At3g58180, Deoxyhypusine hydroxylase in Arabidopsis thaliana

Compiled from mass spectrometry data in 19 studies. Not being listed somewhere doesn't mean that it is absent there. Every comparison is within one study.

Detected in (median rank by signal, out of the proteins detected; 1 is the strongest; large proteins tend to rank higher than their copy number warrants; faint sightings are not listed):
* leaf; no. 1600 of 3100 (2 studies, 1400 to 1700)
* cell suspension culture; no. 2100 of 4800 (1 study)
* whole plant; no. 2900 of 7700 (2 studies, 2800 to 2900)
* cultured cells; no. 2000 of 3500 (3 studies, 1400 to 2700)
* leaf epidermis (Arabidopsis thaliana with Fusarium graminearum); no. 2500 of 3600 (1 study)
* seedling; no. 3200 of 5200 (8 studies, middle half 2500 to 3600)
* root; no. 4100 of 6200 (2 studies, 2800 to 5400)

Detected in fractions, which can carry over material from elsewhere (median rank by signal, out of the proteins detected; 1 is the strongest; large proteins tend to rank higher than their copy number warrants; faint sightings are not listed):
* cell suspension culture, soluble fraction; no. 930 of 6000 (1 study)

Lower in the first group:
* carbon starvation vs control with carbon — Arabidopsis thaliana Col-0 plants — 2.4× (n=4)
* carbon starvation vs control with carbon, in atg5 knockout — Arabidopsis thaliana plants — 3.7× (n=4)
* carbon starvation vs control with carbon, in atg7 knockout — Arabidopsis thaliana plants — 3.4× (n=4)
* carbon starvation vs control with carbon, in atg8 nine-gene mutant — Arabidopsis thaliana plants — 2.6× (n=4)